# CHLRE_01g043000v5, Radical SAM core domain-containing protein, Chlamydomonas reinhardtii

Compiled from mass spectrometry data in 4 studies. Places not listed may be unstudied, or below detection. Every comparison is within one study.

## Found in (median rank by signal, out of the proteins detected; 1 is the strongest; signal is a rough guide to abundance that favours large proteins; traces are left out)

  cultured cells; rank 3200 of 9200 (2 studies)

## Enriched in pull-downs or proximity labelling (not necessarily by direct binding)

  HA-tagged uL5 pull-down (chloramphenicol) vs untagged control pull-down, in anti-HA pull-downs from Chlamydomonas reinhardtii cells: 16x (n=3)
  HA-tagged uS3 pull-down (chloramphenicol) vs wild-type untagged control pull-down, in anti-HA pull-downs from Chlamydomonas reinhardtii cells: quantified only in uS3 chloramphenicol (n=3)
  uL5c-HA pull-down vs untagged control, both after 180 min at 40 °C, in anti-HA pull-downs of plastid ribosomes (uL5c-HA) from Chlamydomonas reinhardtii CC-1690 cells vs anti-HA pull-downs from Chlamydomonas reinhardtii CC-1690 cells without HA-tagged protein: quantified only in L5-HA 180 min heat (n=3)